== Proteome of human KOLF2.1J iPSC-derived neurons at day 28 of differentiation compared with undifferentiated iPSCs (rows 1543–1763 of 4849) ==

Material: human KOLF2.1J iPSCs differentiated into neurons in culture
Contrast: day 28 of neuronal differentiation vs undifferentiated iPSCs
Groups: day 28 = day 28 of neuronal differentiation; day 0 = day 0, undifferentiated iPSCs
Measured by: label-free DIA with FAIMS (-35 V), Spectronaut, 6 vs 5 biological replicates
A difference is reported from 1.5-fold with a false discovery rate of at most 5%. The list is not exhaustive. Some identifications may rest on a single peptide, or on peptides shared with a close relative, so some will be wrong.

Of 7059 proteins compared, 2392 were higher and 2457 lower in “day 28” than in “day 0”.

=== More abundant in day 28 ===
EML1 (Echinoderm microtubule-associated protein-like 1) [O00423] — 6.6x, 6/6 agree, q=1e-09
AOX1 (Aldehyde oxidase) [Q06278] — 6.6x, 6/6 agree, q=4e-06
ARHGAP21 (Rho GTPase-activating protein 21) [Q5T5U3] — 6.6x, 6/6 agree, q=2e-10
ATP6V0C (V-type proton ATPase proteolipid subunit) [H3BNI4] — 6.6x, 6/6 agree, q=3e-06
KIF21A (Kinesin-like protein KIF21A) [Q7Z4S6] — 6.5x, 6/6 agree, q=2e-10
UNC13A (Protein unc-13 homolog A) [Q9UPW8] — 6.5x, 6/6 agree, q=2e-06
AMDHD2 (N-acetylglucosamine-6-phosphate deacetylase) [Q9Y303] — 6.5x, 6/6 agree, q=9e-07
ATCAY (Caytaxin) [Q86WG3] — 6.5x, 6/6 agree, q=0.0002
UNKL (Unk like zinc finger) [A0A0A0MRZ1] — 6.5x, 6/6 agree, q=0.0006
GAB2 (GRB2-associated-binding protein 2) [Q9UQC2] — 6.4x, 6/6 agree, q=3e-05
CLIP1 (CAP-Gly domain-containing linker protein 1) [P30622] — 6.4x, 6/6 agree, q=4e-12
KIF20A (Kinesin-like protein KIF20A) [O95235] — 6.4x, 4/5 agree, q=0.02
TUBB8 (Tubulin beta-8 chain) [Q3ZCM7] — 6.4x, 6/6 agree, q=1e-06
GUK1 (Guanylate kinase) [Q16774] — 6.4x, 6/6 agree, q=6e-07
LYSMD1 (LysM and putative peptidoglycan-binding domain-containing protein 1) [Q96S90] — 6.4x, 6/6 agree, q=3e-05
MAGI2 (Membrane-associated guanylate kinase, WW and PDZ domain-containing protein 2) [Q86UL8] — 6.4x, 6/6 agree, q=1e-07
RGS12 (Regulator of G-protein signaling 12) [O14924] — 6.4x, 6/6 agree, q=9e-08
ZSCAN12 (Zinc finger and SCAN domain-containing protein 12) [O43309] — 6.4x, 2/2 agree, q=1e-05
PHF2 (Lysine-specific demethylase PHF2) [O75151] — 6.4x, 6/6 agree, q=2e-07
F2R (Proteinase-activated receptor 1) [P25116] — 6.3x, 6/6 agree, q=1e-05
ADCY6 (Adenylate cyclase type 6) [O43306] — 6.3x, 6/6 agree, q=2e-08
KIAA1217 (Sickle tail protein homolog) [Q5T5P2] — 6.3x, 6/6 agree, q=9e-07
TTYH2 (Protein tweety homolog 2) [Q9BSA4] — 6.3x, 6/6 agree, q=1e-08
SLITRK3 (SLIT and NTRK-like protein 3) [O94933] — 6.3x, 6/6 agree, q=0.0002
KCTD21 (BTB/POZ domain-containing protein KCTD21) [Q4G0X4] — 6.3x, 4/4 agree, q=0.0001
SAMD10 (Sterile alpha motif domain-containing protein 10) [Q9BYL1] — 6.3x, 6/6 agree, q=2e-06
CDS2 (Phosphatidate cytidylyltransferase 2) [O95674] — 6.3x, 6/6 agree, q=2e-10
IMPACT (Protein IMPACT) [Q9P2X3] — 6.2x, 6/6 agree, q=0.001
CCDC167 (Coiled-coil domain-containing protein 167) [Q9P0B6] — 6.2x, 5/5 agree, q=8e-05
DCTN5 (Dynactin subunit 5) [Q9BTE1] — 6.2x, 6/6 agree, q=1e-09
CERS1 (Ceramide synthase 1) [P27544] — 6.2x, 6/6 agree, q=3e-09
SNX4 (Sorting nexin-4) [O95219] — 6.2x, 6/6 agree, q=2e-10
BSN (Protein bassoon) [Q9UPA5] — 6.2x, 6/6 agree, q=0.03
TUBB6 (Tubulin beta-6 chain) [Q9BUF5] — 6.2x, 6/6 agree, q=1e-09
GNA11 (Guanine nucleotide-binding protein subunit alpha-11) [P29992] — 6.2x, 6/6 agree, q=2e-13
SOX5 (Transcription factor SOX-5) [P35711] — 6.2x, 2/2 agree, q=0.007
INPP5F (Phosphatidylinositide phosphatase SAC2) [Q9Y2H2] — 6.2x, 6/6 agree, q=1e-10
SPRY2 (Protein sprouty homolog 2) [O43597] — 6.1x, 6/6 agree, q=9e-09
PIP4K2B (Phosphatidylinositol 5-phosphate 4-kinase type-2 beta) [P78356] — 6.1x, 6/6 agree, q=5e-13
DPYSL3 (Dihydropyrimidinase-related protein 3) [Q14195] — 6.1x, 6/6 agree, q=2e-09
IDH3A (Isocitrate dehydrogenase [NAD] subunit alpha, mitochondrial) [P50213] — 6.1x, 5/5 agree, q=2e-05
ST8SIA3 (Alpha-N-acetylneuraminate alpha-2,8-sialyltransferase ST8SIA3) [O43173] — 6.1x, 6/6 agree, q=4e-07
WDR7 (WD repeat-containing protein 7) [Q9Y4E6] — 6.1x, 6/6 agree, q=3e-12
CAMKK2 (Calcium/calmodulin-dependent protein kinase kinase 2) [Q96RR4] — 6.1x, 6/6 agree, q=5e-08
RAP1GDS1 (Rap1 GTPase-GDP dissociation stimulator 1) [P52306] — 6.1x, 6/6 agree, q=1e-08
SESTD1 (SEC14 domain and spectrin repeat-containing protein 1) [Q86VW0] — 6.1x, 6/6 agree, q=1e-11
RALB (Ras-related protein Ral-B) [P11234] — 6.1x, 6/6 agree, q=1e-09
MCF2L (Guanine nucleotide exchange factor DBS) [O15068] — 6.1x, 6/6 agree, q=6e-07
AKT1 (RAC-alpha serine/threonine-protein kinase) [P31749] — 6.1x, 6/6 agree, q=2e-08
NEDD4L (E3 ubiquitin-protein ligase NEDD4-like) [A0A1B0GVY1] — 6x, 6/6 agree, q=8e-12
EPHA4 (Ephrin type-A receptor 4) [P54764] — 6x, 6/6 agree, q=3e-10
PCYOX1L (Prenylcysteine oxidase 1-like) [Q8NBM8] — 6x, 6/6 agree, q=3e-06
ARRB1 (Beta-arrestin-1) [P49407] — 6x, 6/6 agree, q=6e-05
ALK (ALK tyrosine kinase receptor) [Q9UM73] — 5.9x, 6/6 agree, q=1e-06
ASAP2 (Arf-GAP with SH3 domain, ANK repeat and PH domain-containing protein 2) [O43150] — 5.9x, 6/6 agree, q=4e-09
DPF1 (Zinc finger protein neuro-d4) [Q92782] — 5.9x, 6/6 agree, q=0.0004
RAB5B (Ras-related protein Rab-5B) [P61020] — 5.9x, 6/6 agree, q=1e-09
IDH2 (Isocitrate dehydrogenase [NADP], mitochondrial) [P48735] — 5.9x, 6/6 agree, q=6e-11
HINT1 (Adenosine 5'-monophosphoramidase HINT1) [P49773] — 5.9x, 6/6 agree, q=0.04
FBXL20 (F-box/LRR-repeat protein 20) [Q96IG2] — 5.9x, 6/6 agree, q=0.0002
FZD3 (Frizzled-3) [Q9NPG1] — 5.9x, 6/6 agree, q=3e-07
CORO1C (Coronin-1C) [Q9ULV4] — 5.9x, 6/6 agree, q=4e-09
NCOA7 (Nuclear receptor coactivator 7) [Q8NI08] — 5.9x, 6/6 agree, q=4e-05
PPIP5K1 (Inositol hexakisphosphate and diphosphoinositol-pentakisphosphate kinase 1) [Q6PFW1] — 5.9x, 6/6 agree, q=1e-07
TUBA1A (Tubulin alpha-1A chain) [Q71U36] — 5.9x, 6/6 agree, q=5e-07
PRKAR2A (cAMP-dependent protein kinase type II-alpha regulatory subunit) [P13861] — 5.8x, 6/6 agree, q=1e-08
FYN (Tyrosine-protein kinase Fyn) [P06241] — 5.8x, 6/6 agree, q=4e-09
IAH1 (Isoamyl acetate-hydrolyzing esterase 1 homolog) [Q2TAA2] — 5.8x, 6/6 agree, q=5e-06
TTC9B (Tetratricopeptide repeat protein 9B) [Q8N6N2] — 5.8x, 6/6 agree, q=5e-05
UNC13B (Unc-13 homolog B) [B1AM27] — 5.8x, 6/6 agree, q=7e-10
RAB4B (Ras-related protein Rab-4B) [P61018] — 5.8x, 6/6 agree, q=3e-08
RAB2A (Ras-related protein Rab-2A) [P61019] — 5.8x, 6/6 agree, q=8e-12
IQSEC3 (IQ motif and SEC7 domain-containing protein 3) [Q9UPP2] — 5.8x, 6/6 agree, q=0.03
KLHDC8B (Kelch domain-containing protein 8B) [Q8IXV7] — 5.7x, 3/3 agree, q=0.008
DLST (Dihydrolipoyllysine-residue succinyltransferase component of 2-oxoglutarate dehydrogenase complex, mitochondrial) [P36957] — 5.7x, 6/6 agree, q=0.0002
INPP5E (Phosphatidylinositol polyphosphate 5-phosphatase type IV) [Q9NRR6] — 5.7x, 6/6 agree, q=3e-06
RGS3 (Regulator of G-protein signaling 3) [P49796] — 5.7x, 6/6 agree, q=1e-06
CAMK4 (Calcium/calmodulin-dependent protein kinase type IV) [Q16566] — 5.7x, 6/6 agree, q=5e-08
PRKCB (Protein kinase C beta type) [P05771] — 5.7x, 6/6 agree, q=7e-10
ATP6V1E1 (V-type proton ATPase subunit E 1) [P36543] — 5.7x, 6/6 agree, q=2e-09
KLHL5 (Kelch-like protein 5) [Q96PQ7] — 5.7x, 2/2 agree, q=0.03
PAM16 (Coronin) [A0A0A6YYL4] — 5.7x, 6/6 agree, q=6e-12
ROGDI (Protein rogdi homolog) [Q9GZN7] — 5.7x, 6/6 agree, q=1e-07
TSPAN13 (Tetraspanin-13) [O95857] — 5.7x, 6/6 agree, q=5e-06
SCG2 (Secretogranin-2) [P13521] — 5.6x, 6/6 agree, q=2e-05
IGFBPL1 (Insulin-like growth factor-binding protein-like 1) [Q8WX77] — 5.6x, 6/6 agree, q=9e-06
MAPK12 (Mitogen-activated protein kinase 12) [P53778] — 5.6x, 6/6 agree, q=4e-08
DTX3 (Probable E3 ubiquitin-protein ligase DTX3) [Q8N9I9] — 5.6x, 6/6 agree, q=5e-06
ATP8A2 (Phospholipid-transporting ATPase IB) [Q9NTI2] — 5.6x, 6/6 agree, q=0.0001
BRSK2 (Serine/threonine-protein kinase BRSK2) [Q8IWQ3] — 5.6x, 6/6 agree, q=3e-10
TUBB3 (Tubulin beta-3 chain) [Q13509] — 5.6x, 6/6 agree, q=5e-09
MTFR1L (Mitochondrial fission regulator 1-like) [Q9H019] — 5.6x, 6/6 agree, q=6e-09
PITPNM1 (Membrane-associated phosphatidylinositol transfer protein 1) [O00562] — 5.6x, 6/6 agree, q=8e-06
EPB41 (Protein 4.1) [P11171] — 5.6x, 6/6 agree, q=1e-10
GABRA3 (Gamma-aminobutyric acid receptor subunit alpha-3) [P34903] — 5.6x, 6/6 agree, q=2e-10
GAREM1 (GRB2-associated and regulator of MAPK protein 1) [Q9H706] — 5.6x, 6/6 agree, q=3e-09
PTPRF (Receptor-type tyrosine-protein phosphatase F) [P10586] — 5.6x, 6/6 agree, q=4e-12
PCDHB2 (Protocadherin beta-2) [Q9Y5E7] — 5.5x, 6/6 agree, q=3e-07
PYGB (Glycogen phosphorylase, brain form) [P11216] — 5.5x, 6/6 agree, q=1e-09
CAMSAP2 (Calmodulin-regulated spectrin-associated protein 2) [Q08AD1] — 5.5x, 6/6 agree, q=1e-09
EML2 (Echinoderm microtubule-associated protein-like 2) [O95834] — 5.5x, 6/6 agree, q=8e-06
PPP1R12B (Protein phosphatase 1 regulatory subunit 12B) [O60237] — 5.5x, 6/6 agree, q=2e-06
CTIF (CBP80/20-dependent translation initiation factor) [O43310] — 5.5x, 6/6 agree, q=2e-11
KATNAL1 (Katanin p60 ATPase-containing subunit A-like 1) [Q9BW62] — 5.5x, 6/6 agree, q=5e-08
FAHD1 (Oxaloacetate tautomerase FAHD1, mitochondrial) [Q6P587] — 5.4x, 6/6 agree, q=1e-08
SLIT2 (Slit homolog 2 protein) [O94813] — 5.4x, 6/6 agree, q=4e-09
CBX8 (Chromobox protein homolog 8) [Q9HC52] — 5.4x, 6/6 agree, q=1e-05
LANCL1 (Glutathione S-transferase LANCL1) [O43813] — 5.4x, 6/6 agree, q=5e-11
CXADR (Coxsackievirus and adenovirus receptor) [P78310] — 5.4x, 6/6 agree, q=5e-13
MARK4 (MAP/microtubule affinity-regulating kinase 4) [Q96L34] — 5.4x, 6/6 agree, q=6e-06
KIF18B (Kinesin-like protein KIF18B) [Q86Y91] — 5.4x, 5/5 agree, q=2e-05

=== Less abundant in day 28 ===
CERT1 (Ceramide transfer protein) [Q9Y5P4] — 4.1x, 6/6 agree, q=2e-07
NMRAL1 (NmrA-like family domain-containing protein 1) [Q9HBL8] — 4.1x, 4/4 agree, q=5e-06
PATZ1 (POZ-, AT hook-, and zinc finger-containing protein 1) [Q9HBE1] — 4.1x, 6/6 agree, q=5e-10
CAST (Calpastatin) [P20810] — 4.1x, 6/6 agree, q=0.0002
GLDC (Glycine dehydrogenase (decarboxylating), mitochondrial) [P23378] — 4x, 6/6 agree, q=9e-06
LIPA (Lysosomal acid lipase/cholesteryl ester hydrolase) [P38571] — 4x, 6/6 agree, q=5e-06
TMEM214 (Transmembrane protein 214) [Q6NUQ4] — 4x, 6/6 agree, q=2e-10
SNUPN (Snurportin-1) [O95149] — 4x, 3/3 agree, q=3e-05
ENDOG (Endonuclease G, mitochondrial) [Q14249] — 4x, 3/3 agree, q=0.0008
TDRD7 (Tudor domain-containing protein 7) [Q8NHU6] — 4x, 6/6 agree, q=1e-09
WAPL (Wings apart-like protein homolog) [Q7Z5K2] — 4x, 6/6 agree, q=4e-09
DMAC1 (Distal membrane-arm assembly complex protein 1) [Q96GE9] — 4x, 6/6 agree, q=6e-09
STAT1 (Signal transducer and activator of transcription 1-alpha/beta) [P42224] — 4x, 6/6 agree, q=4e-10
EBNA1BP2 (Probable rRNA-processing protein EBP2) [Q99848] — 4x, 6/6 agree, q=2e-09
HNRNPF (Heterogeneous nuclear ribonucleoprotein F) [P52597] — 4x, 6/6 agree, q=0.0002
RFC3 (Replication factor C subunit 3) [P40938] — 4x, 6/6 agree, q=5e-11
PTCD2 (Pentatricopeptide repeat-containing protein 2, mitochondrial) [Q8WV60] — 4x, 3/3 agree, q=0.003
RGPD8/RGPD5 (RANBP2-like and GRIP domain-containing protein 8) [O14715] — 4x, 6/6 agree, q=1e-10
PRRC1 (Protein PRRC1) [Q96M27] — 4x, 6/6 agree, q=2e-05
TAF3 (Transcription initiation factor TFIID subunit 3) [Q5VWG9] — 4x, 5/5 agree, q=2e-05
SCAND3 (SCAN domain-containing protein 3) [Q6R2W3] — 4x, 5/5 agree, q=0.003
NADK (NAD kinase) [O95544] — 4x, 2/2 agree, q=2e-05
GREB1L (GREB1-like protein) [Q9C091] — 4x, 6/6 agree, q=7e-06
PABPC1L2A (Polyadenylate-binding protein 1-like 2) [Q5JQF8] — 4x, 6/6 agree, q=2e-06
DIS3L (DIS3-like exonuclease 1) [Q8TF46] — 4x, 2/2 agree, q=0.02
NOP9 (Nucleolar protein 9) [Q86U38] — 4x, 6/6 agree, q=5e-10
CUL4A (Cullin-4A) [Q13619] — 4x, 6/6 agree, q=8e-09
PALD1 (Paladin) [Q9ULE6] — 4x, 6/6 agree, q=6e-09
DDX18 (ATP-dependent RNA helicase DDX18) [Q9NVP1] — 4x, 6/6 agree, q=3e-07
MTREX (Exosome RNA helicase MTR4) [P42285] — 4x, 6/6 agree, q=4e-08
LBR (Delta(14)-sterol reductase LBR) [Q14739] — 4x, 6/6 agree, q=0.0002
KMT2D (Histone-lysine N-methyltransferase 2D) [O14686] — 4x, 5/5 agree, q=3e-05
UBR7 (Putative E3 ubiquitin-protein ligase UBR7) [Q8N806] — 4x, 6/6 agree, q=1e-06
TXNDC5 (Thioredoxin domain-containing protein 5) [Q8NBS9] — 4x, 6/6 agree, q=6e-06
CSTF3 (Cleavage stimulation factor subunit 3) [Q12996] — 4x, 6/6 agree, q=2e-10
EHMT1 (Histone-lysine N-methyltransferase EHMT1) [Q9H9B1] — 4x, 6/6 agree, q=6e-11
SNRPB2 (U2 small nuclear ribonucleoprotein B'') [P08579] — 4x, 6/6 agree, q=3e-06
POLR3D (DNA-directed RNA polymerase III subunit RPC4) [P05423] — 4x, 6/6 agree, q=3e-07
ZYX (Zyxin) [Q15942] — 3.9x, 6/6 agree, q=4e-06
ZC4H2 (Zinc finger C4H2 domain-containing protein) [Q9NQZ6] — 3.9x, 2/2 agree, q=0.0001
PHAX (Phosphorylated adapter RNA export protein) [Q9H814] — 3.9x, 4/4 agree, q=9e-05
C16orf87 (UPF0547 protein C16orf87) [Q6PH81] — 3.9x, 6/6 agree, q=1e-07
MYL6 (Myosin light polypeptide 6) [P60660] — 3.9x, 5/5 agree, q=0.0001
EP300 (Histone acetyltransferase p300) [Q09472] — 3.9x, 3/3 agree, q=6e-05
METTL18 (Histidine protein methyltransferase 1 homolog) [O95568] — 3.9x, 3/3 agree, q=3e-06
UTP18 (U3 small nucleolar RNA-associated protein 18 homolog) [Q9Y5J1] — 3.9x, 6/6 agree, q=5e-06
CLINT1 (Clathrin interactor 1) [Q14677] — 3.9x, 6/6 agree, q=8e-05
CHMP4A (Charged multivesicular body protein 4a) [Q9BY43] — 3.9x, 4/4 agree, q=0.001
DCAF1 (DDB1- and CUL4-associated factor 1) [Q9Y4B6] — 3.9x, 6/6 agree, q=2e-08
TOR1AIP2 (Torsin-1A-interacting protein 2) [Q8NFQ8] — 3.9x, 3/3 agree, q=5e-06
GOLIM4 (Golgi integral membrane protein 4) [O00461] — 3.9x, 6/6 agree, q=3e-08
CWF19L1 (CWF19-like protein 1) [Q69YN2] — 3.9x, 6/6 agree, q=5e-05
SLC25A21 (Mitochondrial 2-oxodicarboxylate carrier) [Q9BQT8] — 3.9x, 6/6 agree, q=2e-07
MANBA (Beta-mannosidase) [O00462] — 3.9x, 6/6 agree, q=4e-07
CDYL2 (Chromodomain Y-like protein 2) [Q8N8U2] — 3.9x, 2/2 agree, q=0.04
NGDN (Neuroguidin) [Q8NEJ9] — 3.9x, 6/6 agree, q=4e-05
SHC1 (SHC-transforming protein 1) [P29353] — 3.9x, 6/6 agree, q=5e-10
ADI1 (Acireductone dioxygenase) [Q9BV57] — 3.9x, 6/6 agree, q=4e-08
THOC1 (THO complex subunit 1) [Q96FV9] — 3.9x, 6/6 agree, q=6e-11
NSA2 (Ribosome biogenesis protein NSA2 homolog) [O95478] — 3.9x, 6/6 agree, q=1e-05
RPS19 (Small ribosomal subunit protein eS19) [P39019] — 3.9x, 6/6 agree, q=2e-07
PSMD10 (26S proteasome non-ATPase regulatory subunit 10) [O75832] — 3.9x, 3/3 agree, q=0.0001
ORMDL2/ORMDL1 (ORM1-like protein 2) [Q53FV1] — 3.9x, 6/6 agree, q=4e-07
XPO4 (Exportin-4) [Q9C0E2] — 3.8x, 6/6 agree, q=2e-09
CYP39A1 (24-hydroxycholesterol 7-alpha-hydroxylase) [Q9NYL5] — 3.8x, 6/6 agree, q=7e-09
CDC73 (Parafibromin) [Q6P1J9] — 3.8x, 6/6 agree, q=2e-06
MRTO4 (mRNA turnover protein 4 homolog) [Q9UKD2] — 3.8x, 6/6 agree, q=3e-06
CDAN1 (Codanin-1) [Q8IWY9] — 3.8x, 3/3 agree, q=1e-05
P4HA2 (Prolyl 4-hydroxylase subunit alpha-2) [O15460] — 3.8x, 3/3 agree, q=0.0002
WDR33 (pre-mRNA 3' end processing protein WDR33) [Q9C0J8] — 3.8x, 6/6 agree, q=3e-09
KAT7 (Histone acetyltransferase KAT7) [O95251] — 3.8x, 6/6 agree, q=2e-08
OGFOD1 (Prolyl 3-hydroxylase OGFOD1) [Q8N543] — 3.8x, 6/6 agree, q=1e-07
FAM98A (Protein FAM98A) [Q8NCA5] — 3.8x, 6/6 agree, q=4e-11
TTC27 (Tetratricopeptide repeat protein 27) [Q6P3X3] — 3.8x, 5/5 agree, q=1e-07
KIN (DNA/RNA-binding protein KIN17) [O60870] — 3.8x, 6/6 agree, q=5e-08
ZMYM2 (Zinc finger MYM-type protein 2) [Q9UBW7] — 3.8x, 6/6 agree, q=2e-10
ZCCHC10 (Zinc finger CCHC domain-containing protein 10) [Q8TBK6] — 3.8x, 6/6 agree, q=4e-06
DRG1 (Developmentally-regulated GTP-binding protein 1) [Q9Y295] — 3.8x, 6/6 agree, q=1e-10
AAMP (Angio-associated migratory cell protein) [Q13685] — 3.8x, 6/6 agree, q=1e-09
TRIP12 (E3 ubiquitin-protein ligase TRIP12) [Q14669] — 3.8x, 6/6 agree, q=2e-09
KAT8 (Histone acetyltransferase KAT8) [Q9H7Z6] — 3.8x, 6/6 agree, q=1e-05
PRKD3 (Serine/threonine-protein kinase D3) [O94806] — 3.7x, 2/2 agree, q=6e-06
ZBTB10 (Zinc finger and BTB domain-containing protein 10) [Q96DT7] — 3.7x, 6/6 agree, q=0.0001
DHPS (Deoxyhypusine synthase) [P49366] — 3.7x, 6/6 agree, q=2e-09
FAM217B (Protein FAM217B) [Q9NTX9] — 3.7x, 6/6 agree, q=9e-10
DDX28 (Probable ATP-dependent RNA helicase DDX28) [Q9NUL7] — 3.7x, 6/6 agree, q=1e-06
EIF3M (Eukaryotic translation initiation factor 3 subunit M) [Q7L2H7] — 3.7x, 6/6 agree, q=8e-09
NELFE (Negative elongation factor E) [P18615] — 3.7x, 6/6 agree, q=4e-08
CPSF2 (Cleavage and polyadenylation specificity factor subunit 2) [Q9P2I0] — 3.7x, 6/6 agree, q=1e-10
RRP7A (Ribosomal RNA-processing protein 7 homolog A) [Q9Y3A4] — 3.7x, 6/6 agree, q=1e-07
ACTL6A (Actin-like protein 6A) [O96019] — 3.7x, 6/6 agree, q=2e-08
TAF4 (Transcription initiation factor TFIID subunit 4) [O00268] — 3.7x, 6/6 agree, q=5e-07
FKBP5 (Peptidyl-prolyl cis-trans isomerase FKBP5) [Q13451] — 3.7x, 6/6 agree, q=7e-07
TTC4 (Tetratricopeptide repeat protein 4) [O95801] — 3.7x, 6/6 agree, q=2e-05
RPL10 (Large ribosomal subunit protein uL16) [P27635] — 3.7x, 6/6 agree, q=0.001
ZNF48 (Zinc finger protein 48) [Q96MX3] — 3.7x, 4/4 agree, q=2e-05
EXOSC7 (Exosome complex component RRP42) [Q15024] — 3.7x, 6/6 agree, q=2e-09
NRDC (Nardilysin) [O43847] — 3.7x, 6/6 agree, q=3e-07
MMADHC (Cobalamin trafficking protein CblD) [Q9H3L0] — 3.7x, 2/2 agree, q=1e-05
RPL4 (Large ribosomal subunit protein uL4) [P36578] — 3.7x, 6/6 agree, q=4e-09
DDX24 (ATP-dependent RNA helicase DDX24) [Q9GZR7] — 3.7x, 6/6 agree, q=1e-06
CROCC (Rootletin) [Q5TZA2] — 3.7x, 6/6 agree, q=1e-06
POLR3E (DNA-directed RNA polymerase III subunit RPC5) [Q9NVU0] — 3.7x, 6/6 agree, q=5e-08
RPS21 (Small ribosomal subunit protein eS21) [P63220] — 3.7x, 4/4 agree, q=0.0006
NUP37 (Nucleoporin Nup37) [Q8NFH4] — 3.7x, 6/6 agree, q=3e-08
AJUBA (LIM domain-containing protein ajuba) [Q96IF1] — 3.7x, 2/2 agree, q=0.006
UTP23 (rRNA-processing protein UTP23 homolog) [Q9BRU9] — 3.7x, 6/6 agree, q=1e-07
SRP9 (Signal recognition particle 9 kDa protein) [P49458] — 3.7x, 6/6 agree, q=1e-07
GTF3C1 (General transcription factor 3C polypeptide 1) [Q12789] — 3.7x, 6/6 agree, q=2e-09
MNAT1 (CDK-activating kinase assembly factor MAT1) [P51948] — 3.7x, 3/3 agree, q=7e-06